## Acad11 Acyl-CoA dehydrogenase family member 11, Mus musculus

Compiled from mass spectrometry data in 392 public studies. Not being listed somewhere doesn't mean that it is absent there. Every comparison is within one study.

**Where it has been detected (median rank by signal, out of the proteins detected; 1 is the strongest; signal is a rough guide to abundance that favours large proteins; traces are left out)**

* kidney tubules — #320 of 6100 (2 studies, 310 to 330)
* colon epithelium (Mus musculus with Citrobacter rodentium) — #360 of 6300 (1 study)
* gonadal adipose tissue — #420 of 6400 (1 study)
* colon epithelial cells — #450 of 5800 (4 studies, 240 to 710)
* hepatocytes — #370 of 3900 (5 studies, 120 to 1800)
* adipose tissue — #550 of 6500 (1 study)
* kidney — #470 of 4600 (28 studies, middle half 330 to 620)
* liver — #480 of 4500 (95 studies, middle half 330 to 630)
* cortical astrocytes — #760 of 6500 (1 study)
* lacrimal gland — #370 of 1500 (1 study)
* kidney (Mus musculus with Mouse kidney parvovirus) — #500 of 2100 (1 study)
* gonadal white adipocytes — #970 of 7600 (1 study)
* distal colon — #880 of 6000 (1 study)
* proximal colon — #900 of 5900 (1 study)
* epididymal white adipose tissue — #880 of 5500 (4 studies, 690 to 1300)
* neural retina — #890 of 5300 (1 study)
* lens fiber cells — #590 of 2300 (1 study)
* heart left ventricle — #700 of 3200 (4 studies, 320 to 1300)
* primary hepatocytes — #900 of 4900 (2 studies, 570 to 1200)
* N9 microglia — #1000 of 6300 (1 study)
* ileum — #1100 of 6100 (1 study)
* gastric epithelial cells — #930 of 4400 (1 study)
* brown adipose tissue — #900 of 3800 (12 studies, middle half 610 to 1000)
* right ventricle — #1000 of 4800 (4 studies, 720 to 1200)
* intestine — #1200 of 6000 (4 studies, 660 to 3100)
* cardiomyocytes — #950 of 3900 (2 studies, 850 to 1000)
* subcutaneous adipose tissue — #1200 of 6200 (2 studies, 410 to 2000)
* CD8+ T cells — #1300 of 7300 (4 studies, 1200 to 3300)
* kidney glomerulus — #1400 of 8800 (1 study)
* left ventricle — #1100 of 4700 (6 studies, 760 to 1400)
* left atrium — #1200 of 5300 (2 studies, 960 to 1400)
* small intestine epithelium — #1100 of 4200 (2 studies, 800 to 1400)
* heart — #1100 of 3900 (29 studies, middle half 810 to 1400)
* heart infarct border zone — #930 of 2900 (1 study)
* glomerulus — #1100 of 4200 (5 studies, 850 to 2900)
* intestinal epithelial cells — #1500 of 7300 (1 study)
* primary myoblasts — #1400 of 6000 (1 study)
* right atrium — #1300 of 5500 (2 studies, 940 to 1700)
* podocytes — #1600 of 7400 (1 study)
* visceral adipose tissue — #1500 of 6300 (2 studies, 600 to 2400)
* small intestine — #1400 of 5200 (3 studies, 360 to 1700)
* late 2-cell embryo — #1400 of 5200 (2 studies, 1200 to 1600)
* glomeruli — #2000 of 9700 (1 study)
* Th17 cells — #1600 of 6000 (1 study)
* 8-cell embryo — #1300 of 3900 (2 studies, 1000 to 1500)
* subcutaneous white adipose tissue — #1600 of 6100 (3 studies, 540 to 1700)
* NSC-34 cells — #1700 of 6300 (1 study)
* diaphragm — #1700 of 6100 (1 study)
* late 1-cell embryo — #1600 of 5200 (2 studies, 1500 to 1700)
* 4-cell embryo — #1300 of 3600 (2 studies, 1300 to 1400)
* MII oocytes — #1600 of 5200 (2 studies, 1300 to 2000)
* intestinal crypts — #1400 of 3800 (2 studies, 1000 to 1700)
* kidney cortex — #970 of 1800 (1 study)
* dorsal root ganglion — #2200 of 8800 (2 studies, 1300 to 3100)
* muscle stem cells — #1900 of 6900 (1 study)
* jejunum — #1600 of 4500 (4 studies, 620 to 2300)
* cortical thymic epithelial cells — #1300 of 2900 (1 study)
* B16 cells — #1800 of 5600 (1 study)
* bone marrow neutrophils — #1600 of 4100 (2 studies, 970 to 2100)
* type II pneumocytes — #1000 of 1600 (1 study)
* intestinal organoids — #1700 of 4600 (3 studies, 990 to 1900)
* morula — #1700 of 4300 (2 studies, 1100 to 2200)
* B16-F10 cells — #2300 of 7400 (1 study)
* large intestine — #2300 of 7300 (1 study)
* cecum — #1800 of 4200 (1 study)
* abscess interface (Mus musculus with Staphylococcus aureus) — #1300 of 2200 (1 study)
* sperm — #1900 of 4600 (2 studies, 1200 to 2700)
* pancreatic islets — #2700 of 8400 (3 studies, 2100 to 2900)
* gastrocnemius muscle — #1900 of 4300 (2 studies, 1700 to 2200)
* MH22a cells — #2400 of 6300 (1 study)
* spermatocytes — #2500 of 7000 (1 study)
* testis — #2500 of 6600 (6 studies, 2100 to 3200)
* paw skin — #2500 of 6900 (2 studies, 2400 to 2600)
* 1-cell embryo — #1600 of 2500 (1 study)
* 2-cell embryo — #1500 of 2200 (1 study)
* colon — #2200 of 4800 (7 studies, 1800 to 4200)
* Hoxb8-derived neutrophils — #2100 of 3900 (1 study)
* muscle-tendon junction — #1900 of 3400 (1 study)
* quadriceps muscle — #2300 of 4700 (2 studies, 1700 to 2900)
* round spermatids — #2800 of 7000 (1 study)
* neural stem cells — #2200 of 4000 (3 studies, 640 to 5800)
* fibroblasts — #3200 of 7900 (1 study)
* spermatogonia — #2700 of 5900 (2 studies, 2500 to 2900)
* oocytes — #2100 of 3600 (2 studies, 1700 to 2500)
* skeletal muscle — #2200 of 3800 (6 studies, 1900 to 4100)
* anterior presomitic mesoderm — #3100 of 7500 (1 study)
* liver-recruited macrophages — #2400 of 4600 (1 study)
* spleen — #3300 of 8300 (3 studies, 3100 to 3600)
* B cells — #3100 of 7500 (1 study)
* stomach — #3200 of 7700 (3 studies, 2400 to 3900)
* soleus muscle — #2600 of 4900 (4 studies, 1500 to 3300)
* somites — #3200 of 7500 (1 study)
* ovary — #2900 of 5900 (1 study)
* BV-2 cells — #3200 of 7100 (2 studies, 1600 to 4700)
* tendon — #2300 of 3600 (1 study)
* posterior presomitic mesoderm — #3300 of 7400 (1 study)
* embryo — #2800 of 5400 (2 studies, 1700 to 3900)
* cortical GFP-negative cells — #2600 of 4700 (1 study)
* MIN6 cells — #3500 of 8300 (1 study)
* cancer-associated fibroblasts — #2900 of 5500 (1 study)
* spinal cord stem cell cultures — #2800 of 4900 (1 study)
* gastruloids — #2900 of 5500 (1 study)
* spinal cord neural stem cells — #3000 of 5400 (1 study)
* osteoclasts — #2400 of 3500 (1 study)
* full-grown oocytes — #2500 of 3800 (2 studies, 2200 to 2900)
* pancreas — #3700 of 7900 (1 study)
* brain — #3600 of 7400 (7 studies, 1700 to 5800)
* Hoxb8 progenitor cells — #2900 of 4800 (1 study)
* KP-1 cells — #2500 of 3600 (1 study)
* colon (Mus musculus with Citrobacter rodentium) — #2900 of 4700 (1 study)
* hippocampal neurons — #3600 of 7300 (2 studies, 3400 to 3800)
* bone marrow — #3700 of 7600 (2 studies, 2300 to 5100)
* embryonic stem cells — #3200 of 5500 (12 studies, middle half 2700 to 3400)
* cortical neurons — #4000 of 8600 (1 study)
* liver sinusoidal endothelial cells — #3500 of 6500 (1 study)
* lung — #3900 of 7900 (7 studies, 2100 to 5700)
* astrocytes — #3600 of 6800 (2 studies, 3400 to 3800)
* IMG microglial cells — #3900 of 7700 (2 studies, 3200 to 4600)
* sciatic nerve — #3700 of 7000 (3 studies, 3400 to 4600)
* bEnd.3 cells — #3300 of 5600 (1 study)
* LM3 cells — #3400 of 5800 (1 study)
* retina — #3700 of 6500 (2 studies, 3000 to 4300)
* forebrain — #4000 of 7600 (1 study)
* CGR8 cells — #3500 of 6000 (1 study)
* calvarial osteoblasts — #3200 of 4800 (1 study)
* Paneth cells (Mus musculus with Salmonella enterica) — #3100 of 4600 (1 study)
* striatum — #4300 of 8300 (2 studies, 3100 to 5400)
* blood progenitor cells — #4300 of 8300 (1 study)
* thymus — #4200 of 7900 (2 studies, 4000 to 4400)
* Ba/F3 cells — #3400 of 5300 (2 studies, 3400 to 3500)
* C2C12 cells — #4000 of 7200 (1 study)
* retinal progenitor cells — #3300 of 4700 (1 study)
* primary neurons — #4600 of 9200 (1 study)
* brain endothelial cells — #4100 of 7200 (1 study)
* thoracic aorta — #4300 of 7900 (1 study)
* activated splenocytes — #3500 of 5000 (1 study)
* RAW264.7 cells — #3700 of 5700 (2 studies, 3500 to 3900)
* cerebellum — #4100 of 6900 (3 studies, 3600 to 4500)
* hippocampus — #4300 of 7500 (4 studies, 3400 to 4400)
* hepatoma cells — #4700 of 8600 (1 study)
* embryonic fibroblasts — #4300 of 7000 (6 studies, 2200 to 5800)
* NIH-3T3 cells — #4300 of 6800 (2 studies, 3900 to 4600)
* thalamus — #4800 of 8800 (1 study)
* lung fibroblasts — #4600 of 7100 (1 study)
* cerebral cortex — #4800 of 7800 (2 studies, 4700 to 4900)
* CD4+ T cells — #4700 of 7100 (3 studies, 3700 to 4800)
* Th2 cells — #4700 of 7100 (1 study)
* microglia — #4800 of 7000 (1 study)
* pancreatic cancer cells — #4900 of 7100 (1 study)

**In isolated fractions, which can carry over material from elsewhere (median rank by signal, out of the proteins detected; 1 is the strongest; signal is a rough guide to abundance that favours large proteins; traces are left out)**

* liver, mitochondria — #110 of 1600 (9 studies, middle half 71 to 160)
* primary hepatocytes, insoluble fraction — #140 of 2200 (1 study)
* liver, extracellular matrix — #180 of 2800 (1 study)
* heart left ventricle, soluble fraction — #290 of 3800 (1 study)
* liver, nuclear extract — #410 of 6500 (1 study)
* intestinal organoids, mitochondria — #280 of 2700 (1 study)
* liver, cytoplasm — #430 of 6600 (1 study)
* heart, decellularized extracellular matrix — #320 of 2600 (1 study)
* kidney, extracted fraction — #300 of 2300 (1 study)
* brown adipose tissue, mitochondria — #270 of 1100 (4 studies, 220 to 290)
* kidney, mitochondria — #270 of 1100 (2 studies, 120 to 420)
* liver, membranes — #510 of 3500 (1 study)
* heart, mitochondria — #420 of 1900 (2 studies, 230 to 610)
* kidney, nuclear extract — #870 of 7200 (1 study)
* kidney tubular epithelial cells, mitochondria — #390 of 1400 (1 study)
* heart, membranes — #710 of 3800 (2 studies, 660 to 750)
* kidney, integral membranes — #500 of 1700 (1 study)
* liver, post-nuclear supernatant — #1000 of 3800 (1 study)
* pluripotent stem cells, chromatin — #1600 of 5600 (1 study)
* bone marrow, membranes — #2600 of 8900 (1 study)

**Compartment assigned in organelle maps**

* peroxisome — E14TG2a cells

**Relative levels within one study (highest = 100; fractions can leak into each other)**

* liver mitochondria 100, kidney mitochondria 40, heart mitochondria 9, brown adipose tissue mitochondria 6
* right ventricle 100, left ventricle 80, left atrium 37, right atrium 27
* kidney 100, liver 84, cerebellum 56, skeletal muscle 45, down to lung 24
* kidney 100, liver 71, brain 15
* kidney 100
* kidney 100, liver 75, brain 16
* gonadal adipose tissue 100, kidney 89, subcutaneous white adipose tissue 75, liver 56, down to lung 5
* fractions of neural stem cells: nucleus 100, whole 48, cytosol 24

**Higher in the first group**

* LPS + IL-4 stimulation vs naive, in primary B cells from mouse lymph nodes, activated in culture: 4.3x (n=3)
* activated vs naive, in primary B cells from mouse lymph nodes: 2.1x (n=3)
* LPS and IL-4 (24 h) vs naive, in CD19+ B cells sorted from lymph nodes of adult C57BL/6 mice: 1.8x (n=3)
* TLR9 ligand added vs none, in wild-type B cells stimulated with anti-IgM and anti-CD40, in splenic CD23+ B cells from mice, purified and stimulated in vitro: 1.7x (n=4)
* TLR9 ligand added vs none, in Rock1 knockout B cells stimulated with anti-IgM and anti-CD40, in splenic CD23+ B cells from mice, purified and stimulated in vitro: 1.6x (n=4)
* anti-CD40 + IL-4 (40 h) vs naive, in B cells purified from lymph nodes of adult C57BL/6 mice: 2.5x (n=3)
* anti-IgM + IL-4 (40 h) vs naive, in B cells purified from lymph nodes of adult C57BL/6 mice: 1.5x (n=3)
* CPT1 inhibitor vs none, both under mTOR inhibitor for 5 days, in single pre-implantation mouse embryos: 2.6x (n=4)
* Candida albicans infection (5 days) vs PBS injection, in flow-sorted bone marrow neutrophils of adult mice: 1.6x (n=3)
* cold (6 °C) for 3 days vs thermoneutrality (30 °C), in crude mitochondrial fraction from brown adipose tissue of adult mice: 1.8x (n=3)
* cold (6 °C) for 7 days vs thermoneutrality (30 °C), in crude mitochondrial fraction from brown adipose tissue of adult mice: 2.1x (n=3)
* Emc3 knockout vs floxed control, in brown adipose tissue of mice: 3.2x (n=3)
* 24 h starvation vs untreated, in cultured Kras-driven mouse cancer cells (PMXS vector control line): 1.3x (n=3)
* PD184352 (2 uM) vs no inhibitor, both GP33-stimulated for 24 h, in CD8 T cells sorted from lymph nodes of P14 TCR-transgenic mice after in vitro peptide stimulation: 1.9x (n=3)
* germ-free vs conventional microbiota, in cecum of adult female C57BL/6J mice: 2.6x (n=7)
* C. rodentium-attached vs non-attached cells, wild-type infection at 6 dpi, in EpCAM+ colonic epithelial cells sorted from distal colon of C57BL/6 mice: 1.3x (n=3)
* Beng50 vs untreated, wild-type cells, in cultured mouse cells with wild-type ZNG1: quantified only in WT Beng50 (n=4)
* ZNG1 mutant vs wild type, both with Beng50, in cultured mouse cells with mutant ZNG1 vs cultured mouse cells with wild-type ZNG1: 2.2x (n=4)
* Usp30 knockout vs wild type, both restimulated with anti-CD3 for 4.5 h, in in vitro activated cytotoxic T lymphocytes from mouse, maintained in IL-2: 1.5x (n=4)
* CYLD-deficient vs wild-type, day 3 of reprogramming, in mouse embryonic fibroblasts and early iPSC colonies during reprogramming with Yamanaka factors: 2.1x (n=3)
* 2iL to serum/LIF for 1 day vs 2iL, in mouse E14Tg2a embryonic stem cells: 1.8x (n=3)
* hypoxia (2% O2, 7 days) vs normoxia (20% O2), in mouse E14 embryonic stem cells cultured without feeders: 2.5x (n=2)
* 50 nM rapamycin (40 h) vs DMSO in Ctu1 knockout cells, in mouse EPP2 pancreatic cancer cells with doxycycline-induced Cas9: 1.6x (n=5)
* 50 nM rapamycin (40 h) vs DMSO in Elp3 knockout cells, in mouse EPP2 pancreatic cancer cells with doxycycline-induced Cas9: 1.5x (n=5)
* fish-oil omega-3 diet vs control high-fat diet, in wild type, in gastrocnemius muscle of adult male mice: 2.1x (n=4)
* fish-oil omega-3 diet vs control high-fat diet, in muscle-specific Taz knockout, in gastrocnemius muscle of adult male mice: 2.2x (n=5)
* day 4 neutrophils vs day 0 progenitors, control cells, in neutrophils differentiated from mouse Hoxb8 cells for 4 days vs mouse Hoxb8 cell-derived progenitors, before differentiation: 1.8x (n=3)
* differentiated enterocyte-like state (Wnt inhibition with IWP-2) vs crypt-like state (Wnt stimulation with CHIR99021), in mini-gut organoids grown from mouse Lgr5+ intestinal stem cells in Matrigel: 9.4x (n=3)
* differentiated (Wnt inhibition, IWP-2) vs crypt-like (Wnt stimulation, CHIR99021), in mini-gut organoids grown in Matrigel from mouse Lgr5+ intestinal stem cells: 9.4x (n=3)
* Foxn1 overexpression vs GFP control, both in hypoxia, in cultured mouse keratinocytes co-cultured with dermal fibroblasts: 1.6x
* 4 weeks vs 1 week of age, in kidney of C57BL/6J mice: 5.3x (n=10)
* postnatal day 30 vs postnatal day 1, wild type, in whole lenses of postnatal day 30 C57BL/6J mice vs whole lenses of postnatal day 1 C57BL/6J mice: 3.7x (n=3)
* lanifibranor (30 mg/kg, 21 days) vs vehicle, in liver of female Lal-/- (lysosomal acid lipase-deficient) mice: 3.8x (n=4)
* high-fat diet vs regular chow diet, 6 months, in liver of Ldlr-deficient mice: 1.5x (n=6)
* high-fat diet vs normal chow diet, in liver of mice: 1.6x (n=8)
* postnatal day 15 vs day 10, in oocytes isolated from mouse ovaries: 2x (n=6)
* 24 h 2D culture of primary hepatocytes vs whole liver, in primary hepatocytes isolated from liver of adult male C57BL/6NTac mice and 2D-cultured vs liver of adult male C57BL/6NTac mice: 2.1x (n=8)
* cold (5 °C) vs thermoneutral (30 °C), 3 weeks, in subcutaneous white adipose tissue of male C57BL/6J mice: 2.9x (n=5)
* 5% protein vs 20% protein diet, both high-carbohydrate, wild type, in white adipose tissue of mice: 1.6x (n=4)

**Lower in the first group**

* day 3 vs day 0 of reprogramming, CYLD-deficient, in mouse embryonic fibroblasts and early iPSC colonies during reprogramming with Yamanaka factors: 1.7x (n=3)
* 8 weeks high-fat diet vs 8 weeks regular chow, in epididymal visceral white adipose tissue of mice: 7.6x (n=5)
* 4 weeks high-fat diet then 4 weeks chow vs 8 weeks regular chow, in epididymal visceral white adipose tissue of mice: 3x (n=5)
* Ssbp1 knockout vs control, in ultrapure mitochondria isolated from hearts of 17-week-old mice: 3x (n=5)
* heterozygous Chchd10 mutant knock-in vs wild type, in heart tissue of mice: 1.6x (n=4)
* TAC-induced heart failure vs sham, in mitochondria isolated from hearts of adult mice: 1.7x (n=5)
* AAV wild-type Rbm20 vs PBS, in wild-type mice, in hearts of mice: 1.5x (n=4)
* Rbm20-R636Q homozygous (DCM) vs wild type, both given PBS, in hearts of mice: 1.6x (n=4)
* Rbm20 R636Q knock-in vs wild type, in NP-40 soluble fraction of left ventricles of 14-17 week old mice: 1.6x (n=6)
* Rbm20 knockout vs wild type, in NP-40 soluble fraction of left ventricles of 14-17 week old mice: 1.4x (n=4)
* unilateral ureteral obstruction vs sham operation, in kidney of adult mice: 34x (n=5)
* DEN-induced tumor vs saline-treated liver, in mitochondria isolated from liver of adult C3H/HeJ mice: 1.9x (n=8)
* Apc/Smad4 intestinal cancer cachexia vs wild-type littermates, females, in liver of C57BL/6N-background mice: 1.4x (n=2)
* Apc/Smad4 intestinal cancer cachexia vs wild-type littermates, males, in liver of C57BL/6N-background mice: 1.3x (n=2)
* SEKI melanoma xenograft cachexia vs tumour-free controls, females, in liver of BALB/c nude mice: 1.7x (n=2)
* MYC-driven hepatocellular carcinoma (MYC on) vs normal liver (MYC off), in liver of LAP-tTA/tetO-MYC mice: 2.9x (n=9)
* hepatocyte Tsc1 knockout with RagA GTP vs wild type, in livers of adult female mice after 24 h fasting: 1.6x (n=4)
* liver-specific Lonp1 knockout vs wild type, in liver of mice: 1.9x (n=3)
* 450 mOsm/l medium vs 350 mOsm/l control, both at 37 °C, in quiescent primary lung fibroblasts from mice, grown to confluence in culture: 1.4x (n=2)
* IgE and IL-4 vs untreated, in cultured primary mouse mast cells: 1.6x (n=4)
* 4F mini-oocytes (day 21) vs in vivo fully grown oocytes, in oocyte-like cells (mini-oocytes) induced in culture from mouse embryonic stem cells vs fully grown oocytes collected from ovaries of mice: 2.8x (n=3)
* Pkp2 conditional knockout vs control, in right ventricle of mice: 1.3x (n=5)

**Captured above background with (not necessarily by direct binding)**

* HA ribosome pull-down vs control without HA, sham surgery, in TRAP eluates from hearts of RiboTag mice: 2.5x (n=4)
* HA ribosome pull-down vs control without HA, after transverse aortic constriction, in TRAP eluates from hearts of RiboTag mice: 2.2x (n=4)
* FLAG-Egr1-uORF pull-down vs NIF control pull-down, without cLTP, in anti-FLAG pull-downs from cultured mouse primary neurons: 21x (n=3)
* FLAG-Egr1-uORF pull-down vs NIF control pull-down, with 1 h cLTP, in anti-FLAG pull-downs from cultured mouse primary neurons: 25x (n=3)

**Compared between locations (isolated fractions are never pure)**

* abscess interface vs cortex, 10 days post infection, in Mus musculus: quantified only in Cortex 10 dpi (n=2)
* brain capillary fraction vs whole brain lysate, in Mus musculus: 1.5x higher (n=4)
* cTECs vs mTECs, in Mus musculus: 1.4x higher (n=3)
* heart vs brown adipose tissue, in Mus musculus mitochondria: 1.6x higher (n=5)
* villi vs crypts, both pair-fed, in Mus musculus: 2.2x higher (n=7)
* kidney vs liver, in Mus musculus mitochondria: 2.2x lower (n=5)
* kidney vs brain, in Mus musculus: 6.7x higher (n=2)
* kidney vs brain, in Mus musculus: 6.3x higher (n=2)
* kidney vs liver, ZT4, in Mus musculus nuclear extract: 2x lower (n=3)
* left atrium vs left ventricle, in heart tissue of mice: 2.2x lower (n=3)
* Lgr5-high cells vs Lgr5-low cells, in Mus musculus: 2.2x lower (n=12)
* liver vs heart, in Mus musculus mitochondria: 11x higher (n=5)
* liver vs kidney, in Mus musculus: 1.3x lower (n=4)
* liver vs brain, in Mus musculus: 4.8x higher (n=2)
* lung vs kidney, in Mus musculus: quantified only in kidney (n=3)
* lung vs liver, in Mus musculus membranes: quantified only in Liver untreated (n=3)
* lung vs liver, ZT7, in Mus musculus nuclear extract: 43x lower (n=3)
* lung vs liver, ZT10, in Mus musculus nuclear extract: 25x lower (n=3)
* nucleus vs whole cell input, in mouse neural stem cells: 2.1x higher (n=4)
* nucleus vs cytosol, in mouse neural stem cells: 4.1x higher (n=4)
* right atrium vs right ventricle, in heart tissue of mice: 3.7x lower (n=3)
* epithelial cell-enriched fraction vs whole jejunum tissue, in Mus musculus: 2x higher (n=9)
* telencephalon vs cerebellum, in Mus musculus: 1.5x lower (n=4)

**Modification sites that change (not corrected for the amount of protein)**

* S7 phosphorylation (Q80XL6): long-acting glucagon analogue vs vehicle, chow diet, in liver of mice: 1.6x higher (n=4)
* Y323 phosphorylation (Q80XL6): TNF vs untreated, both insulin-stimulated, in mouse 3T3-L1 adipocytes differentiated in culture: 4.9x lower (n=4)
* Y323 phosphorylation (Q80XL6): long-acting glucagon analogue vs vehicle, chow diet, in liver of mice: 1.9x lower (n=4)
* Y323 phosphotyrosine (Q80XL6): Fgfr2 lacking exon 18 vs full-length Fgfr2, in mouse NMuMG mammary epithelial cells stably expressing the indicated construct: 4x lower (n=3)